# BIIDXI-like protein At5g11420 (At5g11420), Arabidopsis thaliana [Q9LYE7]

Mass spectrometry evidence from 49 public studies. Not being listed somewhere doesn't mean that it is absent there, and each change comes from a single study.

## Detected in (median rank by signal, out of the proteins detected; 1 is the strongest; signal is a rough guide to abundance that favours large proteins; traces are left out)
shoot [rank 300 of 4100 (6 studies, 87 to 1200)]
leaf epidermis [rank 530 of 3700 (1 study)]
rosette [rank 510 of 3100 (4 studies, 230 to 1400)]
whole plant [rank 750 of 5600 (4 studies, 380 to 2800)]
seedling [rank 700 of 4300 (13 studies, middle half 440 to 1000)]
leaf epidermis (Arabidopsis thaliana with Fusarium graminearum) [rank 700 of 3600 (1 study)]
root [rank 1100 of 7100 (4 studies, 1000 to 1900)]
leaf [rank 710 of 2600 (11 studies, middle half 350 to 1200)]
seedling (Arabidopsis thaliana with Actinacidiphila bryophytorum) [rank 900 of 2400 (1 study)]
seedling (Arabidopsis thaliana with Actinacidiphila cocklensis) [rank 940 of 2400 (1 study)]
seed [rank 880 of 1400 (1 study)]

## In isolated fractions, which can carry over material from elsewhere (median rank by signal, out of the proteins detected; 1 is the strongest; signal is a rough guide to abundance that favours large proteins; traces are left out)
leaf, cell wall [rank 11 of 2300 (1 study)]
rosette, apoplast [rank 15 of 820 (1 study)]
leaf nuclei, nuclear extract [rank 85 of 1600 (1 study)]
leaf apoplast, apoplastic fluid (Arabidopsis thaliana with Albugo candida) [rank 160 of 2000 (1 study)]
leaf apoplast, apoplastic fluid [rank 150 of 1400 (2 studies, 150 to 160)]
leaf apoplast, apoplastic fluid (Arabidopsis thaliana with Albugo laibachii) [rank 210 of 2000 (1 study)]
leaf, apoplastic fluid [rank 360 of 1300 (1 study)]

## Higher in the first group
roots of 11-day-old Arabidopsis thaliana seedlings; 10 mM KNO3 vs 1 mM KNO3, in Col-0 wild type: 1.7× (n=4)
roots of 11-day-old Arabidopsis thaliana seedlings; 10 mM KNO3 vs 1 mM KNO3, in anac mutant: 1.9× (n=3)
seeds of Arabidopsis thaliana Col-0; 26 h vs 6 h after imbibition: 3.5× (n=3)
seeds of Arabidopsis thaliana accession Col-0; imbibed (48 h) vs after-ripened seeds, monosomal fraction: 25× (n=3)
seeds of Arabidopsis thaliana accession Cvi-0; imbibed (48 h) vs after-ripened seeds, monosomal fraction: 2.6× (n=3)

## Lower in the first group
leaves of 28-day-old Arabidopsis thaliana plants; pNHP1 line vs wild type: 1.7× (n=3)
leaves of 28-day-old Arabidopsis thaliana plants; pNHP2 line vs wild type: 1.5× (n=3)
seeds of Arabidopsis thaliana Col-0; 48 h vs 26 h after imbibition: 1.6× (n=3)
seeds of Arabidopsis thaliana Col-0; 72 h vs 48 h after imbibition: 2.5× (n=3)
seeds of Arabidopsis thaliana accession Cvi-0 vs seeds of Arabidopsis thaliana accession Col-0; Cvi-0 vs Col-0, imbibed seeds, polysomal fraction: 5.1× (n=3)
seedlings of Arabidopsis thaliana Col-0; gun1-101 clpc1 double mutant (20 days) vs wild type (11 days): 1.8× (n=3)
whole Arabidopsis thaliana plants; var1-1 mutant vs wild type, under cold stress at 12 °C: 2.5× (n=3)
Arabidopsis thaliana Col-0 plants; nitrogen starvation vs control with nitrogen: 4.3× (n=4)
Arabidopsis thaliana plants; carbon starvation vs control with carbon, in atg5 knockout: 1.7× (n=4)
Arabidopsis thaliana plants; nitrogen starvation vs control with nitrogen, in atg5 knockout: 4.8× (n=4)
Arabidopsis thaliana plants; nitrogen starvation vs control with nitrogen, in atg7 knockout: 3.7× (n=4)
Arabidopsis thaliana plants; nitrogen starvation vs control with nitrogen, in atg8 nine-gene mutant: 5.1× (n=4)

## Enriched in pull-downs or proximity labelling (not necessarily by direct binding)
AtGRP7 RNA-bait pull-downs from nuclear protein extract of Arabidopsis thaliana seedlings vs empty-bead pull-downs from nuclear protein extract of Arabidopsis thaliana seedlings; AtGRP7 RNA bait pull-down vs empty beads: 2.1× (n=4)
anti-GFP pull-downs from 7-day-old Arabidopsis thaliana seedlings expressing AP-3β-GFP vs anti-GFP pull-downs from 7-day-old Arabidopsis thaliana seedlings expressing GFP; AP-3β-GFP pull-down vs GFP alone: quantified only in AP-3β-GFP (n=2)